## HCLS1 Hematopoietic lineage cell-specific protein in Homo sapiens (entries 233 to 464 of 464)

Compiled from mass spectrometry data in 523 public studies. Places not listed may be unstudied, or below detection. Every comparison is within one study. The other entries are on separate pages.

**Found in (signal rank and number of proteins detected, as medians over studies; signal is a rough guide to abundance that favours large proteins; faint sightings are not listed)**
* bronchial epithelial cells (Homo sapiens with Severe acute respiratory syndrome-related coronavirus)  no. 1800 of 5400 (1 study)
* carotid atherosclerotic plaque  no. 1400 of 3000 (2 studies, 690 to 2100)
* nasal epithelium ALI culture  no. 1700 of 4300 (1 study)
* sputum  no. 1100 of 1800 (1 study)
* colon mucosa  no. 1600 of 3700 (4 studies, 1400 to 2000)
* synovial fibroblasts  no. 1200 of 2200 (1 study)
* liver  no. 1900 of 4800 (17 studies, middle half 1400 to 2800)
* carotid artery  no. 1200 of 2200 (1 study)
* K562 cells  no. 2100 of 6000 (16 studies, middle half 1500 to 2600)
* distal colon  no. 1100 of 1600 (1 study)
* surgical drain fluid  no. 1100 of 1700 (1 study)
* T-ALL cells  no. 1900 of 4800 (2 studies, 960 to 2800)
* nasal epithelium ALI culture (Homo sapiens with Severe acute respiratory syndrome coronavirus 2)  no. 1800 of 4300 (1 study)
* pancreatic stroma  no. 1200 of 2000 (1 study)
* epithelium overlying fibroblastic foci  no. 1400 of 2500 (1 study)
* SK-N-BE(2) cells  no. 2500 of 7600 (1 study)
* MO3.13 cells  no. 1600 of 3100 (1 study)
* femoral artery  no. 1700 of 3600 (1 study)
* colorectal tumor  no. 1700 of 3600 (4 studies, 1100 to 2000)
* pericytes (Homo sapiens with Severe acute respiratory syndrome coronavirus 2)  no. 2300 of 6500 (1 study)
* dorsolateral prefrontal cortex  no. 1600 of 2800 (1 study)
* jejunal mucosa  no. 2400 of 6400 (1 study)
* placenta  no. 1600 of 2500 (1 study)
* skull  no. 2200 of 5100 (1 study)
* 3D bone model  no. 1800 of 3300 (1 study)
* adrenal medulla  no. 1500 of 2400 (1 study)
* HAP1 cells  no. 2700 of 7100 (6 studies, 1100 to 4500)
* pericytes (Homo sapiens with Human immunodeficiency virus 1 with Severe acute respiratory syndrome coronavirus 2)  no. 2600 of 6500 (1 study)
* colorectal adenoma  no. 2300 of 5200 (2 studies)
* right atrium  no. 2400 of 5200 (2 studies, 2100 to 2600)
* honeycomb cyst airway  no. 1900 of 3500 (1 study)
* ascending colon  no. 1600 of 2300 (1 study)
* rectal cancer  no. 2100 of 4000 (1 study)
* jejunal enterocytes  no. 2600 of 6200 (1 study)
* iPSC-derived myoblasts  no. 2600 of 5700 (1 study)
* A673 cells  no. 2600 of 5900 (2 studies, 1200 to 4100)
* exocrine pancreas parenchyma  no. 1700 of 2500 (1 study)
* mitral valve  no. 1900 of 3000 (1 study)
* hippocampus  no. 2200 of 4200 (3 studies, 1400 to 2400)
* BT40 cells  no. 2400 of 4600 (1 study)
* aortic smooth muscle cells  no. 2500 of 5300 (1 study)
* olfactory bulb  no. 1900 of 2700 (1 study)
* kidney tubulointerstitium  no. 2900 of 6800 (1 study)
* lentoid bodies  no. 3400 of 8700 (1 study)
* entorhinal cortex  no. 2500 of 4800 (1 study)
* pericytes  no. 2900 of 6500 (1 study)
* thyroid gland  no. 2300 of 4100 (2 studies, 2200 to 2500)
* brain  no. 2600 of 5100 (3 studies, 2600 to 3600)
* hepatic stellate cells  no. 3000 of 6400 (1 study)
* perirhinal cortex  no. 2600 of 4900 (1 study)
* urothelial cells  no. 3400 of 7500 (1 study)
* NIH:OVCAR-3 cells  no. 2700 of 4900 (1 study)
* Ewing sarcoma xenograft tumors (Homo sapiens with Mus musculus)  no. 2900 of 5600 (1 study)
* PC-3 cells  no. 3200 of 6600 (6 studies, 240 to 4600)
* urothelial cells (Homo sapiens with BK polyomavirus)  no. 3400 of 7500 (1 study)
* bile duct  no. 2700 of 4600 (1 study)
* A431 cells  no. 3600 of 8000 (2 studies, 2100 to 5100)
* olfactory mucosa  no. 2300 of 3300 (1 study)
* craniopharyngioma  no. 2400 of 3600 (1 study)
* left atrium  no. 3000 of 5300 (1 study)
* left ventricle  no. 3100 of 5600 (4 studies, 1900 to 4200)
* exocrine pancreas  no. 3100 of 5800 (2 studies, 2900 to 3300)
* frontal cortex  no. 2700 of 4100 (1 study)
* skin fibroblasts  no. 2800 of 4500 (3 studies, 2800 to 5500)
* MDA-MB-231 cells  no. 3200 of 5500 (4 studies, 2200 to 6200)
* pancreas  no. 3500 of 6400 (2 studies, 3300 to 3600)
* KYSE-270 cells  no. 4000 of 8300 (1 study)
* trophectoderm-like cells  no. 4100 of 8600 (1 study)
* bone marrow mesenchymal stem cells  no. 3800 of 7100 (1 study)
* liver spheroids  no. 3500 of 5900 (1 study)
* LM2 cells  no. 3900 of 7100 (1 study)
* DKFZ-BT40 cells  no. 3500 of 5600 (1 study)
* medulloblastoma tumor  no. 4300 of 8300 (1 study)
* SU.86.86 cells  no. 4200 of 7900 (1 study)
* medulloblastoma  no. 4200 of 7700 (2 studies)
* kidney tubules  no. 3400 of 5000 (1 study)
* interventricular septum  no. 3500 of 5400 (1 study)
* pancreatic islets  no. 3500 of 5200 (2 studies, 2500 to 4500)
* white matter  no. 4000 of 6900 (1 study)
* DKFZ-BT66 cells  no. 3700 of 5700 (1 study)
* mesenchymal stem cells  no. 4200 of 7500 (1 study)
* colon goblet cells  no. 4100 of 6800 (1 study)
* osteoblasts  no. 4300 of 7100 (1 study)
* Merkel cell carcinoma xenograft tumor (Homo sapiens with Mus musculus)  no. 5400 of 11000 (1 study)
* choroid plexus organoids  no. 4200 of 6300 (1 study)
* HEK293T cells  no. 4800 of 7500 (2 studies, 3900 to 5600)
* kidney tubular epithelial cells  no. 5800 of 9200 (1 study)

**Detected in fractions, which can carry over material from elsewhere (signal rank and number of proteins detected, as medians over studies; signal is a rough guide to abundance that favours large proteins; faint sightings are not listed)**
* wound fluid, peptide fraction (<30 kDa filtrate)  no. 58 of 840 (1 study)
* stomach, ultrafiltrate below 10 kDa  no. 89 of 1700 (1 study)
* neutrophils, cytosol  no. 120 of 980 (2 studies, 110 to 130)
* HL-60 cells, nucleus  no. 160 of 1300 (1 study)
* circulating angiogenic cells, culture medium  no. 170 of 1100 (1 study)
* THP-1 macrophages, culture medium  no. 200 of 1200 (2 studies, 97 to 300)
* REH cells, nucleus  no. 220 of 1400 (1 study)
* Jurkat cells, extracellular vesicles  no. 500 of 4600 (1 study)
* C91/PL cells, virions (Homo sapiens with Human T-lymphotropic virus 1)  no. 340 of 2100 (1 study)
* bronchoalveolar lavage fluid, depleted of abundant proteins  no. 330 of 1700 (1 study)
* BxPC-3 cells, culture medium  no. 440 of 2600 (1 study)
* U937 cells, culture medium  no. 410 of 2100 (1 study)
* MDS-L cells, nucleus  no. 460 of 2400 (1 study)
* BLaER1 cells, chromatin  no. 680 of 4800 (1 study)
* KG-1a cells, SMA-resistant membranes  no. 510 of 2700 (1 study)
* 3D bone model, culture medium  no. 500 of 2300 (1 study)
* plasma cells, cell surface  no. 660 of 3500 (1 study)
* HL-60 cells, SMA-resistant membranes  no. 410 of 1400 (1 study)
* MEG-01 cells, secretome  no. 560 of 2300 (1 study)
* hippocampus, lysis buffer extract  no. 800 of 4300 (1 study)
* SU-DHL-5 cells, chromatin  no. 820 of 3400 (1 study)
* cerebral cortex, synaptoneurosomes  no. 1600 of 5400 (1 study)

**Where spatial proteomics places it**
* cytosol  THP-1 cells
* cytoplasm  liver

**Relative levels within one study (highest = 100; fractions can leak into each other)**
* haematopoietic and lymphoid cancer cell lines 100, upper aerodigestive tract cancer cell lines 6, thyroid cancer cells 6, urinary tract cancer cells 5, down to central nervous system cancer cell lines 2
* MDA-MB-231 cells 100, HCC2157 cells 40, HCC1599 cells 35, HCC1937 cells 25, down to SUM185PE cells 19
* EBV B lymphoblastoid cells cell surface 100, BEL-1 cells cell surface 90, TOM-1 cells cell surface 73, SUP-B15 cells cell surface 70, down to RS4;11 cells cell surface 23
* MM1 cells 100, OCI-AML2 cells 88, SIG-M5 cells 82, RS4;11 cells 74, down to HL-60 cells 13
* TALL-104 cells 100, MN-60 cells 70, CCRF-SB cells 68, COG-LL-356h cells 66, down to RPMI-8402 cells 19
* HUVEC 100, induced pluripotent stem cells 36, iPSC-derived endothelial cells 7
* Jurkat cells 100, HEK293T cells 29, CAL-33 cells 13, SK-N-AS cells 3
* stromal vascular fraction 100, white adipose tissue 34, adipocytes 13
* Jurkat cells 100, A431 cells 61, K562 cells 28, LPS141 cells 4
* U266 cells extracellular vesicles 100, MM.1S cells extracellular vesicles 58, H929 cells extracellular vesicles 4
* SW1990 cells 100, Panc 10.05 cells 1
* Jurkat cells 100, RKO cells 1, LNCaP cells 1, K562 cells 1, down to HEK293 cells 1
* ES-2 cells 100, NIH:OVCAR-3 cells 75, SK-OV-3 cells 6
* NOMO-1 cells 100, MOLM-16 cells 77, K562 cells 16

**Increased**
* TGS1 knockdown vs control shRNA [human acute myeloid leukaemia cells]: 3.2-fold (n=3)
* Crohn's disease affected area vs control [ascending colon biopsies from pediatric patients]: 2.3-fold (n=32)
* ulcerative colitis affected area vs control [ascending colon biopsies from pediatric patients]: 3.4-fold (n=30)
* 24 h after induction vs uninduced, both DMSO vehicle [chromatin fraction of human BLaER1 cells]: 1.6-fold (n=3)
* triple-negative breast tumor vs matched adjacent non-tumor tissue [surgically resected breast tissue from patients with triple-negative breast cancer]: 1.5-fold (n=9)
* hESC-macrophage engraftment vs no macrophages, day 3 [engineered cardiac microtissues from human embryonic stem cell-derived cardiomyocytes and fibroblasts]: quantified only in Macrophage day 3 (n=7)
* active eosinophilic esophagitis vs controls without active disease [esophageal biopsies from people]: 4.4-fold (n=15)
* NAA35 knockout vs wild type [human HAP1 cells]: quantified only in NAA35 KO (n=4)
* ATRA (10 µM, 72 h) vs no ATRA, wild type [human HL-60 cells]: 1.6-fold (n=2)
* elesclomol with CuCl2 vs vehicle (DMSO) [human HT-1080 fibrosarcoma cells]: 2-fold (n=3)
* aneurysm tissue without thrombus vs control aorta [infrarenal abdominal aorta tissue from human adults]: 3.3-fold (n=5)
* Crohn's disease vs healthy control [intestinal biopsies (ileum or colon) from newly diagnosed, treatment-naive patients and healthy controls]: 3.3-fold (n=67)
* PMA vs untreated, in SNORD127-inactivated cells [human K562 cells with SNORD127 gene inactivated]: 1.8-fold (n=3)
* PMA vs untreated, in SNORD98-inactivated cells [human K562 cells with SNORD98 gene inactivated]: 1.7-fold (n=4)
* PMA vs untreated, in SNORD91A-inactivated cells [human K562 cells with SNORD91A gene inactivated]: 2.4-fold (n=4)
* lymphocyte-rich hepatocellular carcinoma vs adjacent normal tissue [formalin-fixed paraffin-embedded liver tissue from patients with hepatocellular carcinoma]: 2.5-fold (n=13)
* severe alcohol-related hepatitis vs healthy liver [RIPA-soluble protein fraction of human liver tissue]: 2.3-fold (n=11)
* autoimmune hepatitis vs metabolic dysfunction-associated steatotic liver disease [liver tissue of adults]: 1.7-fold (n=15)
* pancreatic ductal adenocarcinoma vs normal [formalin-fixed paraffin-embedded pancreas tissue from people]: 5.3-fold (n=9)
* PC3 prostate cancer cells vs benign RWPE-1 cells, both in MEM [human PC3 prostate cancer cells vs human RWPE-1 benign prostate epithelial cells]: quantified only in PC3 (n=3)
* TNF plus cycloheximide (24 h) vs before treatment [culture supernatant of human THP-1 cells]: 1.6-fold (n=4)
* 2% DMSO vs N2B27 medium without DMSO [human naive pluripotent stem cells differentiated in 2D culture toward trophectoderm]: 1.8-fold
* fibroid vs myometrium [uterine fibroid tissue from women undergoing surgery vs uterine myometrium tissue from women undergoing surgery for uterine fibroids]: 1.4-fold (n=39)

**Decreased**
* adrenocortical tumour vs normal adrenal tissue [adrenal gland tissue from children]: 1.8-fold (n=32)
* osteogenic induction for 14 days vs growth medium (day 0), control shRNA cells [human ASC/TERT1 adipose-derived mesenchymal stem cells carrying a control shRNA vector]: 2.4-fold (n=3)
* EBV infection (4 days) vs uninfected [primary B cells isolated from human peripheral blood and cultured]: 1.8-fold (n=3)
* EBV infection (7 days) vs uninfected [primary B cells isolated from human peripheral blood and cultured]: 1.8-fold (n=3)
* EBV infection (14 days) vs uninfected [primary B cells isolated from human peripheral blood and cultured]: 1.8-fold (n=3)
* EBV infection (28 days) vs uninfected [primary B cells isolated from human peripheral blood and cultured]: 1.9-fold (n=3)
* paraquat (100 µM, 24 h) vs untreated [primary human brain microvascular endothelial cells]: 1.6-fold (n=3)
* STIL vs FOXJ1-negative epithelium [laser-microdissected epithelial cells from human fallopian tube lesions and high-grade serous carcinoma]: 1.7-fold (n=8)
* MG132 vs DMSO in complete medium [human HEK293T cells]: 2.2-fold (n=4)
* MG132 vs DMSO in cysteine-free medium [human HEK293T cells]: 1.6-fold (n=4)
* day 11 vs day 7 of culture [human hematopoietic stem cells cultured ex vivo]: 2.3-fold (n=4)
* iPSC-derived endothelial cells (day 21) vs undifferentiated iPSCs [human iPSC-derived endothelial cells vs human induced pluripotent stem cells]: 4-fold (n=3)
* imatinib-resistant ImR vs parental K562, both drug-free [human K562 chronic myeloid leukemia cells and their imatinib-resistant derivative ImR]: 1.9-fold (n=4)
* hepatocellular carcinoma vs intrahepatic cholangiocarcinoma on normal liver [fresh-frozen tumour tissue from patients with liver or bile duct cancers]: 14-fold (n=6)
* COX4I1 sgRNA vs control sgRNA [mitochondria isolated from human MOLM-13 Cas9-expressing leukemia cells]: 1.8-fold (n=3)
* 100 nM crenolanib vs DMSO control [human MOLM-14 acute myeloid leukemia cells]: 1.4-fold (n=3)
* 100 nM crenolanib vs DMSO control [extracellular vesicles secreted by human MOLM-14 acute myeloid leukemia cells]: 1.9-fold (n=3)
* 10 nM crenolanib plus 50 nM HPI-1 vs DMSO control [extracellular vesicles secreted by human MOLM-14 acute myeloid leukemia cells]: 1.5-fold (n=3)
* HPV8 E7 expression vs empty vector [human N/TERT keratinocytes grown on fibronectin-coated dishes for 96 h]: 3.6-fold (n=6)
* doxycycline-induced EWSR1-FLI1 knockdown vs untreated [human POE Ewing sarcoma cells with doxycycline-inducible EWSR1-FLI1 shRNA]: 1.9-fold (n=3)
* leiomyosarcoma vs undifferentiated pleomorphic sarcoma [formalin-fixed paraffin-embedded soft tissue sarcoma tumours from patients]: 2.8-fold (n=10)
* synovial sarcoma vs undifferentiated pleomorphic sarcoma [formalin-fixed paraffin-embedded soft tissue sarcoma tumours from patients]: 2.9-fold (n=8)
* periprosthetic joint infection vs non-infectious arthroplasty failure [sonicate fluid from arthroplasty components removed at revision surgery from people]: 2.1-fold (n=24)
* chronic vs acute stimulation at day 6 [in vitro stimulated primary human T cells]: 1.5-fold (n=3)
* 20 nm ammonium gold nanoparticles (15 µg/mL, 24 h) vs untreated [undifferentiated human THP-1 monocytic cells]: 1.7-fold (n=3)
* Semliki Forest virus infection vs mock [human THP-1 cells]: 2.9-fold (n=4)
* DON vs untreated [human U937 promonocytic cells]: 1.3-fold (n=3)
* DON plus prostratin vs untreated [human U937 promonocytic cells]: 1.3-fold (n=3)

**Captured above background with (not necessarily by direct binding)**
* Kv1.3-TurboID fusion pull-down vs non-TurboID control pull-down [streptavidin pull-downs of biotinylated proteins from human Jurkat T cells]: quantified only in Kv1.3-TurboID (n=3)
* BirA-KINDLIN3 vs wild type, both with biotin [streptavidin pull-downs from human NB4 promyelocytic leukemia cells differentiated with ATRA for 7 days]: 36-fold (n=3)
* BirA-KINDLIN3 vs wild type, both without added biotin [streptavidin pull-downs from human NB4 promyelocytic leukemia cells differentiated with ATRA for 7 days]: 8.1-fold (n=3)
* anti-phospho-STAT3 (Y705) pull-down vs IgG control pull-down, scrambled siRNA [pull-downs from human primary CD4+ T cells differentiated in culture into Th17 cells]: 41-fold (n=4)

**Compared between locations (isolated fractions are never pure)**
* primary adipocytes vs stromal vascular fraction [Homo sapiens]: 7.8-fold lower (n=7)
* blood outgrowth endothelial cells vs umbilical vein endothelial cells, both untreated [Homo sapiens]: 2-fold higher (n=3)
* CAF secretome vs colorectal cancer cell secretome [Homo sapiens culture medium]: 1.5-fold higher (n=9)
* nucleus vs cytosol, resting cells [Homo sapiens CD4+ T cells]: 2.2-fold lower (n=3)
* membrane/organelle fraction vs cytosol, resting cells [Homo sapiens CD4+ T cells]: 3.1-fold lower (n=3)
* isolated cerebral vessels vs bulk cortical tissue [cortical brain tissue of healthy adult humans]: 4.4-fold lower (n=4)
* FOXJ1-positive vs FOXJ1-negative epithelium [laser-microdissected epithelial cells from human fallopian tube lesions and high-grade serous carcinoma]: 2.4-fold lower (n=25)
* fibroblastic foci vs IPF alveoli [laser-capture microdissected formalin-fixed lung tissue from humans]: 3.8-fold higher (n=12)
* immortalized HCMEC/D3 cells vs primary HBMVEC [Homo sapiens]: 1.6-fold lower (n=3)
* HUVECs vs iPSCs [Homo sapiens]: 2.8-fold higher (n=3)
* 30,000 g pellet vs 10,000 g pellet [extracellular vesicles from conditioned medium of human Jurkat cells]: 1.7-fold higher (n=3)
* 100,000 g pellet vs 10,000 g pellet [extracellular vesicles from conditioned medium of human Jurkat cells]: 2.8-fold higher (n=3)
* liver sinusoidal endothelial cells vs hepatocytes [Homo sapiens]: 20-fold higher (n=3)
* stroma vs tumor epithelium [Homo sapiens]: 2.7-fold higher (n=15)
* RS4;11 B-ALL cells vs EBV B lymphoblastoid cells [Homo sapiens cell surface]: 3.9-fold lower (n=3)
* whole adipose tissue vs stromal vascular fraction [Homo sapiens]: 2.7-fold lower (n=7)

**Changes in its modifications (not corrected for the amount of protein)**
* K123 acetylation (P14317): catalytically inactive HDAC3 transgene vs wild type [human HAP1 cells]: 1.8-fold lower (n=3)
* K123 acetylation (P14317): HDAC2 knockout with catalytically inactive HDAC2 vs wild type [human HAP1 cells]: 1.6-fold lower (n=3)
* K123 acetylation (P14317): HDAC3 knockout with catalytically inactive HDAC3 vs wild type [human HAP1 cells]: 2.1-fold higher (n=3)
* K223 acetylation (P14317): HDAC2 knockout with catalytically inactive HDAC2 vs wild type [human HAP1 cells]: 2-fold lower (n=3)
* K223 acetylation (P14317): HDAC3 knockout with catalytically inactive HDAC3 vs wild type [human HAP1 cells]: 2.1-fold higher (n=3)
* K41 acetylation (P14317): KANSL2 knockout vs wild type [human JJN3 multiple myeloma cells]: 1.6-fold lower (n=4)
* S275 phosphorylation (P14317): calcium ionophore-derived EVs (30 min) vs PBS [human HMEC-1 microvascular endothelial cells]: 1.8-fold lower (n=3)
* S275 phosphorylation (P14317): activation for 15 min vs unstimulated [human Jurkat T cells]: 2.7-fold higher (n=3)
* S275 phosphorylation (P14317): activation for 6 h vs unstimulated [human Jurkat T cells]: 3.2-fold higher (n=3)
* S275 phosphorylation (P14317): activation for 18 h vs unstimulated [human Jurkat T cells]: 3.7-fold higher (n=3)
* S275 phosphorylation (P14317): cisplatin for 24 h vs untreated, V5-CT45 cells [human OVCAR5 ovarian cancer cells]: 1.7-fold lower (n=4)
* T226 phosphorylation (P14317): 30 min anti-IgM stimulation vs unstimulated, both with DMSO solvent [human BL-2 Burkitt lymphoma cells]: 1.5-fold lower (n=2)
* T308 phosphorylation (P14317): 30 min anti-IgM stimulation vs unstimulated, both with DMSO solvent [human BL-2 Burkitt lymphoma cells]: 1.8-fold lower (n=2)
* T308 phosphorylation (P14317): CRP-XL (10 µg/ml, 5 min) vs resting [washed blood platelets from healthy adult volunteers]: 1.5-fold higher (n=5)
* T308 phosphorylation (P14317): M2a (M-CSF, then IL-4 and IL-13) vs M1 (GM-CSF, then LPS and IFN-γ) [primary human monocyte-derived macrophages differentiated in vitro from blood CD14+ monocytes]: 8.7-fold higher (n=4)
* T308 phosphorylation (P14317): SCF (30 min) vs untreated [human skin-derived mast cells cultured from skin]: 1.8-fold higher (n=3)
* T308 phosphorylation (P14317): SCF (30 min) vs untreated [human skin-derived mast cells cultured from foreskin tissue]: 1.8-fold higher (n=3)
* T42 phosphorylation (P14317): 30 min anti-IgM stimulation vs unstimulated, both with DMSO solvent [human BL-2 Burkitt lymphoma cells]: 2.5-fold higher (n=2)
* Y103 phosphorylation (P14317): 30 min anti-IgM stimulation vs unstimulated, both with DMSO solvent [human BL-2 Burkitt lymphoma cells]: 2.1-fold higher (n=2)
* Y103 phosphotyrosine (P14317): BTK L528W vs wild-type BTK, both DMSO-treated [human TMD8 lymphoma cells expressing BTK]: 1.3-fold higher (n=2)
* Y103 tyrosine phosphorylation (P14317): 3-IB-PP1 (15 min) vs DMSO [human TMD8 B-cell lymphoma cells expressing analog-sensitive CSK-T266G]: 1.6-fold higher (n=2)
* Y140 phosphorylation (P14317): 30 min anti-IgM stimulation vs unstimulated, both with DMSO solvent [human BL-2 Burkitt lymphoma cells]: 6.7-fold higher (n=2)
* Y140 tyrosine phosphorylation (P14317): CSK inhibitor (15 min) vs DMSO [human HBL1 B-cell lymphoma cells]: 2.2-fold higher (n=3)
* Y140 phosphotyrosine (P14317): BTK L528W vs wild-type BTK, both DMSO-treated [human TMD8 lymphoma cells expressing BTK]: 1.5-fold higher (n=2)
* Y175 phosphorylation (P14317): 30 min anti-IgM stimulation vs unstimulated, both with DMSO solvent [human BL-2 Burkitt lymphoma cells]: 4.4-fold higher (n=2)
* Y177 phosphorylation (P14317): 30 min anti-IgM stimulation vs unstimulated, both with DMSO solvent [human BL-2 Burkitt lymphoma cells]: 6.6-fold higher (n=2)
* Y198 phosphorylation (P14317): 30 min anti-IgM stimulation vs unstimulated, both with DMSO solvent [human BL-2 Burkitt lymphoma cells]: 1.7-fold higher (n=2)
* Y198 tyrosine phosphorylation (P14317): CSK inhibitor (15 min) vs DMSO [human DOHH2 B-cell lymphoma cells]: 1.6-fold lower (n=3)
* Y198 tyrosine phosphorylation (P14317): CSK inhibitor (120 min) vs DMSO [human DOHH2 B-cell lymphoma cells]: 3-fold lower (n=3)
* Y198 tyrosine phosphorylation (P14317): CSK inhibitor (120 min) vs DMSO [human HBL1 B-cell lymphoma cells]: 2.3-fold lower (n=3)
* Y198 tyrosine phosphorylation (P14317): 3-IB-PP1 (15 min) vs DMSO [human TMD8 B-cell lymphoma cells expressing analog-sensitive CSK-T266G]: 1.6-fold higher (n=2)
* Y198 tyrosine phosphorylation (P14317): CSK inhibitor (15 min) vs DMSO [human TMD8 B-cell lymphoma cells]: 1.6-fold lower (n=3)
* Y198 tyrosine phosphorylation (P14317): CSK inhibitor (120 min) vs DMSO [human TMD8 B-cell lymphoma cells]: 4.1-fold lower (n=3)
* Y222 tyrosine phosphorylation (P14317): CSK inhibitor (15 min) vs DMSO [human HBL1 B-cell lymphoma cells]: 1.6-fold higher (n=3)
* Y222 phosphotyrosine (P14317): pirtobrutinib vs DMSO in wild-type BTK cells [human TMD8 lymphoma cells expressing BTK]: 1.7-fold lower (n=2)
* Y83 phosphorylation (P14317): 30 min anti-IgM stimulation vs unstimulated, both with DMSO solvent [human BL-2 Burkitt lymphoma cells]: 3.1-fold higher (n=2)